**Mus musculus Metal transporter CNNM4 (Cnnm4)**

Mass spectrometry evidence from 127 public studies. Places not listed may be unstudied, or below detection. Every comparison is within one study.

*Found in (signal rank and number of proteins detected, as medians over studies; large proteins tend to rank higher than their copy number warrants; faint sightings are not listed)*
  colon epithelial cells [#310 of 5800 (4 studies, 240 to 460)]
  colon epithelium (Mus musculus with Citrobacter rodentium) [#400 of 6300 (1 study)]
  distal colon [#460 of 6000 (1 study)]
  intestinal epithelial cells [#580 of 7300 (1 study)]
  KP-1 cells [#420 of 3600 (1 study)]
  intestinal villus [#230 of 1000 (1 study)]
  intestinal crypts [#460 of 3800 (2 studies, 350 to 560)]
  proximal colon [#670 of 5900 (1 study)]
  small intestine epithelium [#600 of 4200 (2 studies, 500 to 710)]
  ileum [#820 of 6100 (1 study)]
  large intestine [#980 of 7300 (1 study)]
  intestinal crypt (Paneth cell-enriched) [#420 of 1000 (1 study)]
  mini-oocytes [#1100 of 6000 (1 study)]
  KPK cells [#1100 of 3700 (1 study)]
  colon (Mus musculus with Citrobacter rodentium) [#1300 of 4700 (1 study)]
  colon [#1100 of 3400 (11 studies, middle half 1000 to 1400)]
  small intestine [#1700 of 6000 (2 studies, 1300 to 2100)]
  cecum [#1500 of 4200 (1 study)]
  jejunum [#1700 of 5400 (3 studies, 1500 to 2800)]
  colonic mucus [#900 of 1500 (1 study)]
  lung fibroblasts [#2200 of 7100 (1 study)]
  full-grown oocytes [#1800 of 4200 (1 study)]
  intestine [#2400 of 7600 (3 studies, 2100 to 5300)]
  intestinal organoids [#2000 of 4600 (3 studies, 1600 to 3200)]
  T-cell blasts [#1900 of 4100 (1 study)]
  gastric epithelial cells [#2000 of 4400 (1 study)]
  MutuDC cells [#2300 of 5200 (1 study)]
  round spermatids [#2600 of 6100 (2 studies, 2600 to 2700)]
  LM3 cells [#2600 of 5800 (1 study)]
  MEF cells [#2500 of 5100 (1 study)]
  stomach [#3000 of 7100 (1 study)]
  hippocampal neurons [#3300 of 8000 (1 study)]
  cortical GFP-negative cells [#2600 of 4700 (1 study)]
  bone marrow [#3000 of 6200 (1 study)]
  striatum [#3500 of 8300 (2 studies, 2200 to 4700)]
  B16 cells [#2900 of 5600 (1 study)]
  MIN6 cells [#3600 of 8300 (1 study)]
  testis [#3700 of 8500 (4 studies, 2900 to 5800)]
  cultured hippocampal neurons [#2700 of 4400 (1 study)]
  Paneth cells [#2700 of 4600 (1 study)]
  pancreatic cancer cells [#3400 of 7100 (1 study)]
  lymph node T cells [#3400 of 7000 (1 study)]
  calvaria [#2800 of 4600 (1 study)]
  pancreatic cancer organoids [#3000 of 5100 (1 study)]
  blood myeloid cells [#3300 of 6000 (1 study)]
  sperm [#2900 of 4600 (2 studies, 2500 to 3300)]
  kidney [#3700 of 7600 (2 studies, 2700 to 4800)]
  Neuro-2a cells [#3700 of 7200 (2 studies, 3000 to 4400)]
  retina [#3800 of 7300 (3 studies, 3200 to 3900)]
  MII oocytes [#3200 of 5200 (2 studies, 3000 to 3500)]
  liver [#4400 of 9600 (2 studies, 2600 to 6200)]
  bone marrow-derived macrophages [#4000 of 8000 (2 studies, 3400 to 4600)]
  hepatoma cells [#4200 of 8600 (1 study)]
  Paneth cells (Mus musculus with Salmonella enterica) [#3100 of 4600 (1 study)]
  iKras PDAC cells [#3300 of 5100 (1 study)]
  neural retina [#3700 of 6200 (2 studies, 3500 to 3900)]
  small cell lung cancer cells [#3500 of 5700 (1 study)]
  spermatocytes [#3900 of 7000 (1 study)]
  primary neurons [#4600 of 9200 (1 study)]
  spinal cord macrophages [#4500 of 8400 (1 study)]
  hippocampus [#4000 of 6600 (5 studies, 1300 to 5800)]
  embryonic fibroblasts [#4300 of 7300 (8 studies, middle half 3400 to 4700)]
  fibroblasts [#4700 of 7900 (1 study)]
  B16-F10 cells [#4600 of 7400 (1 study)]
  brain [#4700 of 7700 (4 studies, 4200 to 6700)]
  ML-1 cells [#4600 of 7100 (1 study)]
  Th2 cells [#4700 of 7100 (1 study)]
  Hepa 1-6 cells [#5000 of 7800 (1 study)]
  blood progenitor cells [#5200 of 8300 (1 study)]
  dorsal root ganglion [#5400 of 8800 (2 studies, 5100 to 5700)]
  cerebral cortex [#5200 of 7800 (2 studies, 4700 to 5600)]
  thalamus [#5900 of 8800 (1 study)]
  lung [#6200 of 9400 (2 studies, 6000 to 6500)]

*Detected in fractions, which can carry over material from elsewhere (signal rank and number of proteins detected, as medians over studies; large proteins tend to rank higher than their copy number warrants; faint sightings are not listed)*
  intestine, integral membranes [#140 of 1900 (1 study)]
  pancreatic cancer cells, cell surface [#86 of 590 (1 study)]
  M1 myeloid leukemia cells, cell surface [#240 of 800 (1 study)]
  B16-F1R2 cells, extracellular vesicles [#340 of 1500 (1 study)]
  T-cell blasts, T-cell immunological synaptosomes [#840 of 3300 (1 study)]
  intestinal organoids, mitochondria [#790 of 2700 (1 study)]
  striatum, synaptosomes [#1900 of 7800 (1 study)]
  hippocampus, synaptosomes [#2400 of 8100 (1 study)]

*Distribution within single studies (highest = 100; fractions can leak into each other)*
  intestinal villus 100, intestinal crypt (Paneth cell-enriched) 64
  kidney 100, brain 77, liver 53
  large intestine 100, small intestine 41, bone marrow 23, stomach 22, down to lung 12
  fractions of 4T1 cells: blebbisomes 100, motile vesicles 73, large extracellular vesicles 69, 2800 g pellet 37, down to small extracellular vesicles 34

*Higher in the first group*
  Elp3 knockout vs control, both with 50 nM rapamycin [mouse EPP2 pancreatic cancer cells with doxycycline-induced Cas9]: 1.7× (n=5)
  Kras G12D induction (doxycycline 24 h) vs uninduced [RNA-crosslinked protein interface fraction (OOPS) of mouse iKras pancreatic ductal adenocarcinoma cells]: 1.7× (n=6)
  differentiated enterocyte-like state (Wnt inhibition with IWP-2) vs crypt-like state (Wnt stimulation with CHIR99021) [mini-gut organoids grown from mouse Lgr5+ intestinal stem cells in Matrigel]: 2× (n=3)
  differentiated (Wnt inhibition, IWP-2) vs crypt-like (Wnt stimulation, CHIR99021) [mini-gut organoids grown in Matrigel from mouse Lgr5+ intestinal stem cells]: 2× (n=3)
  4 weeks vs 1 week of age [kidney of C57BL/6J mice]: 2.8× (n=10)
  Slc6a6 (TauT) knockout vs wild type [Lin-negative leukemia stem cells sorted from spleens of leukemic mice]: 1.7× (n=5)
  osmotic stress (sucrose 450 mosm/L, 24 h) vs control medium, both mock transfected [mouse embryonic fibroblast (MEF) cells]: 2.1× (n=5)
  osmotic stress (sucrose 450 mosm/L, 24 h) vs control medium, both Bpgm knockdown [mouse embryonic fibroblast (MEF) cells]: 4× (n=5)
  4F mini-oocytes (day 21) vs in vivo fully grown oocytes [oocyte-like cells (mini-oocytes) induced in culture from mouse embryonic stem cells vs fully grown oocytes collected from ovaries of mice]: 2.6× (n=3)
  8F mini-oocytes (day 21) vs in vivo fully grown oocytes [oocyte-like cells (mini-oocytes) induced in culture from mouse embryonic stem cells vs fully grown oocytes collected from ovaries of mice]: 2.3× (n=3)
  IFN-γ activation vs resting [phagosomes isolated from RAW264.7 mouse macrophages]: quantified only in IFN-γ (n=3)

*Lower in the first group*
  liver-specific Uox knockout vs control [kidney of mice with hepatocyte-specific Uox deletion and control mice]: 1.9× (n=6)
  tirapazamine-resistant subline (kept in 5 µM tirapazamine) vs parental line [mouse MH22a hepatoma cells]: 1.4× (n=3)
  postnatal day 5 vs day 2 [oocytes isolated from mouse ovaries]: 2.6× (n=6)
  cerulein-induced acute pancreatitis vs sham [pancreas of mice]: 1.5× (n=6)

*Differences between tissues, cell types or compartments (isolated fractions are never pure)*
  MoVes vs small EVs [extracellular vesicles from mouse 4T1 breast cancer cells]: 2.3× higher (n=3)
  GFP-positive interneurons vs GFP-negative cells, both sham [Mus musculus]: 1.9× higher (n=6)
  distal vs proximal colon epithelium [Mus musculus]: 1.6× higher (n=4)
  crypt region (Paneth cell-enriched) vs smooth muscle [laser-capture microdissected regions of mouse small intestine]: quantified only in crypts Paneth (n=3)
  kidney vs liver, ZT10 [Mus musculus nuclear extract]: 7.9× higher (n=3)
  liver vs brain [Mus musculus]: 1.5× lower (n=2)
  epithelial cell-enriched fraction vs whole jejunum tissue [Mus musculus]: 2× higher (n=9)
  TIS vs parental cell lysate [Mus musculus T-cell blasts]: 4.9× higher (n=3)
  exosomes vs parental cell lysate [Mus musculus T-cell blasts]: 2.5× higher (n=3)
  TIS vs parental cell lysate [Mus musculus T-cell blasts]: 3.5× higher (n=3)
  exosomes vs parental cell lysate [Mus musculus T-cell blasts]: 2.2× higher (n=3)

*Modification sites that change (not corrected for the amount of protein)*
  S657 phosphorylation (Q69ZF7): HBSS starvation (1 h) vs fed DMEM, in ULK1-re-expressing cells [ULK1/ULK2 double knockout mouse embryonic fibroblasts]: 1.8× higher (n=5)
  S659 phosphorylation (Q69ZF7): HBSS starvation (1 h) vs fed DMEM, in ULK1-re-expressing cells [ULK1/ULK2 double knockout mouse embryonic fibroblasts]: 2.4× higher (n=5)
  S659 phosphorylation (Q69ZF7): human ULK1 re-expression vs vector control, both starved in HBSS [ULK1/ULK2 double knockout mouse embryonic fibroblasts]: 5.5× higher (n=5)
  S661 phosphorylation (Q69ZF7): insulin (100 nM, 10 min) vs no insulin, in control cells [mouse 3T3-L1 adipocytes differentiated in culture]: 1.9× higher (n=6)
  S661 phosphorylation (Q69ZF7): insulin (100 nM, 10 min) vs no insulin, in MPQ-treated cells [mouse 3T3-L1 adipocytes differentiated in culture]: 2× higher (n=4)
  S661 phosphorylation (Q69ZF7): insulin (100 nM, 10 min) vs no insulin, in antimycin A-treated cells [mouse 3T3-L1 adipocytes differentiated in culture]: 1.8× higher (n=4)
  S661 phosphorylation (Q69ZF7): chronic insulin vs untreated, both insulin-stimulated [mouse 3T3-L1 adipocytes differentiated in culture]: 1.7× lower (n=4)
  S661 phosphorylation (Q69ZF7): dexamethasone vs untreated, both insulin-stimulated [mouse 3T3-L1 adipocytes differentiated in culture]: 1.6× lower (n=4)
  S661 phosphorylation (Q69ZF7): EPO vs untreated, wild-type JAK2 [mouse Ba/F3 pro-B cells expressing JAK2]: 2× higher (n=4)
  S661 phosphorylation (Q69ZF7): ruxolitinib and EPO vs EPO alone, wild-type JAK2 [mouse Ba/F3 pro-B cells expressing JAK2]: 4.9× lower (n=4)
  S661 phosphorylation (Q69ZF7): HBSS starvation (1 h) vs fed DMEM, in ULK1-re-expressing cells [ULK1/ULK2 double knockout mouse embryonic fibroblasts]: 1.6× higher (n=5)
  S661 phosphorylation (Q69ZF7): 72 h of epiblast-like cell induction vs untreated [mouse embryonic stem cells (E14TG2a) differentiated towards epiblast-like cells]: 2.5× higher (n=4)
  S661 phosphorylation (Q69ZF7): day 3 vs day 1 after plating, Erk1 R84H [mouse NIH3T3 cell clones stably expressing human Erk1]: 4.7× lower (n=3)
  S661 phosphorylation (Q69ZF7): BVD-523 vs no inhibitor, wild-type Erk1, day 3 [mouse NIH3T3 cell clones stably expressing human Erk1]: 3.2× lower (n=3)
  S661 phosphorylation (Q69ZF7): BVD-523 vs no inhibitor, Erk1 R84S, day 3 [mouse NIH3T3 cell clones stably expressing human Erk1]: 4.1× lower (n=3)
  S679 phosphorylation (Q69ZF7): Ybx1 shRNA knockdown vs non-targeting shRNA [mouse Ba/F3 pro-B cells expressing JAK2 V617F]: 2.2× higher (n=4)
  S684 phosphorylation (Q69ZF7): Ybx1 shRNA knockdown vs non-targeting shRNA [mouse Ba/F3 pro-B cells expressing JAK2 V617F]: 2× higher (n=4)
  S766 phosphorylation (Q69ZF7): HBSS starvation (1 h) vs fed DMEM, in ULK1-re-expressing cells [ULK1/ULK2 double knockout mouse embryonic fibroblasts]: 1.9× higher (n=5)